## PDPK2P (Putative 3-phosphoinositide-dependent protein kinase 2) in Homo sapiens

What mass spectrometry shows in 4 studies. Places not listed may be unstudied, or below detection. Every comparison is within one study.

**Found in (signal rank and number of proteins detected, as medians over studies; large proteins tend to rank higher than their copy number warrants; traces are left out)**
• Flp-In T-REx 293 cells [rank 4200 of 8300 (1 study)]
• trophectoderm-like cells [rank 5400 of 8600 (1 study)]

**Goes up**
• 2% DMSO vs N2B27 medium without DMSO — human naive pluripotent stem cells differentiated in 2D culture toward trophectoderm — 1.6-fold

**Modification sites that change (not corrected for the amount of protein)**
• S214 phosphorylation (Q6A1A2): activation for 6 h vs unstimulated — human Jurkat T cells — 1.6-fold lower (n=3)
• T10 phosphorylation (Q6A1A2): 10% serum (10 min) vs untreated — human cardiac myocytes (HCM) in culture — 2.9-fold higher (n=4)
• T327 phosphorylation (Q6A1A2): 10% serum (10 min) vs untreated — human BT-474 cells — 3.4-fold higher (n=4)